## Mus musculus Inip (SOSS complex subunit C)

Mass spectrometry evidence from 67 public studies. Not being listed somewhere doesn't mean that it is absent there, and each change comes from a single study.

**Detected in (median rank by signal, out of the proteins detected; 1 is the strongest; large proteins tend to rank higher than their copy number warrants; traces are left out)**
small cell lung cancer cells — #1300 of 5700 (1 study)
mammary xenograft tumor (Homo sapiens with Mus musculus) — #2100 of 8100 (1 study)
neural stem cells — #1600 of 3400 (1 study)
pluripotent stem cells — #2600 of 7000 (1 study)
neural progenitor cells — #2700 of 6300 (1 study)
hematopoietic progenitor cells — #2800 of 6600 (1 study)
microglia — #2900 of 6700 (4 studies, 1700 to 4600)
embryonic cerebral cortex — #2900 of 6200 (2 studies, 2400 to 3400)
spleen T cells — #2100 of 3300 (1 study)
pancreatic epithelial cells — #2700 of 5400 (1 study)
glomerulus — #3200 of 7400 (2 studies, 2200 to 4200)
embryonic stem cells — #2900 of 5600 (7 studies, 870 to 4600)
kidney medullary cells — #2700 of 4200 (1 study)
blood progenitor cells — #3800 of 8300 (1 study)
iKras PDAC cells — #3000 of 5100 (1 study)
lung adenocarcinoma cells — #3100 of 5500 (1 study)
pancreatic cancer cells — #3700 of 7100 (1 study)
mIMCD-3 cells — #3200 of 5100 (2 studies, 2700 to 3600)
primary myoblasts — #2900 of 4100 (1 study)
NIH-3T3 cells — #3500 of 6200 (2 studies, 2900 to 4200)
cytotoxic T cells — #3700 of 6600 (1 study)
Hepa 1-6 cells — #4100 of 7800 (1 study)
kidney — #3900 of 6800 (1 study)
MutuDC cells — #3800 of 6400 (1 study)
Th2 cells — #4000 of 7200 (1 study)
ovary — #4200 of 7900 (1 study)
T cells — #4200 of 7400 (1 study)
embryonic fibroblasts — #4600 of 8800 (3 studies, 3600 to 4800)
CD8+ T cells — #3700 of 5700 (3 studies, 1700 to 4600)
astrocytes — #4500 of 6800 (2 studies, 4100 to 4800)
colon epithelium (Mus musculus with Citrobacter rodentium) — #4400 of 6300 (1 study)
hepatoma cells — #5200 of 8600 (1 study)
somites — #4900 of 7800 (1 study)
colon epithelial cells — #4800 of 6800 (1 study)
anterior presomitic mesoderm — #5100 of 7800 (1 study)
posterior presomitic mesoderm — #5400 of 7800 (1 study)
pancreas — #5500 of 7900 (1 study)

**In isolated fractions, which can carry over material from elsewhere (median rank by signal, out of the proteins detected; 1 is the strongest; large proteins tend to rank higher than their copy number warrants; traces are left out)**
RAW264.7 cells, phagosomes — #740 of 2800 (1 study)
embryonic stem cells, nucleus — #1400 of 6700 (1 study)
kidney, nuclear extract — #2100 of 7200 (1 study)

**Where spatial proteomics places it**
nucleus — liver

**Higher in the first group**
primary B cells from mouse lymph nodes; activated vs naive: quantified only in Activated control (n=3)
B cells purified from lymph nodes of adult C57BL/6 mice; anti-CD40 (40 h) vs naive: quantified only in CD40 (n=3)
EpCAM+ colonic epithelial cells sorted from distal colon of C57BL/6 mice; CRM12 C. rodentium-attached cells (6 dpi) vs uninfected: 1.4-fold (n=3)
in vitro activated cytotoxic T lymphocytes from mouse, maintained in IL-2; Usp30 knockout vs wild type, both restimulated with anti-CD3 for 4.5 h plus cycloheximide: 3-fold (n=4)
inguinal white adipose tissue of adult male C57BL/6J mice; high-fat diet-induced obesity vs chow-fed control: 2-fold (n=5)
intestinal epithelial cells isolated from the colon of mice; wild-type Citrobacter rodentium infection vs uninfected: 1.6-fold (n=2)
cultured primary mouse mast cells; IL-4 and IL-33 vs untreated: 1.6-fold (n=4)
mouse NIH-3T3 fibroblasts; valinomycin vs vehicle: quantified only in Valinomycin (n=3)

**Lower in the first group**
brain of C57BL/6J mice; 4 weeks vs 1 week of age: 1.7-fold (n=9)
mouse C3H10T1/2 cells; Acly shRNA knockdown vs control: 2-fold (n=3)
CD8+ T cells from wild-type mice; CD3/CD28 stimulation for 48 h vs not stimulated, Foxk1 knockout: 2.4-fold (n=4)
mouse E14Tg2a embryonic stem cells; 2iL to serum/LIF for 3 days vs 2iL: 1.7-fold (n=3)
mouse E14Tg2a embryonic stem cells; 2iL to serum/LIF for 7 days vs 2iL: 2.3-fold (n=3)
primary hepatocytes isolated from liver of adult male C57BL/6NTac mice and 2D-cultured vs liver of adult male C57BL/6NTac mice; 24 h 2D culture of primary hepatocytes vs whole liver: quantified only in Liver (n=8)
sorted male germ cells from mouse testis; early pachytene vs zygotene spermatocytes: 1.7-fold (n=3)

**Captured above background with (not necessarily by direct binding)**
nucleic acid affinity pull-downs from lysates of mouse RAW 264.7 macrophages; poly(A:U) vs poly(U): quantified only in poly(A:U) (n=4)
nucleic acid affinity pull-downs from lysates of mouse RAW 264.7 macrophages; double-stranded ISD vs single-stranded ISD DNA: 5.8-fold (n=4)

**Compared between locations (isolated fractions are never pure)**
Mus musculus nuclear extract; kidney vs liver, ZT4: 1.6-fold higher (n=3)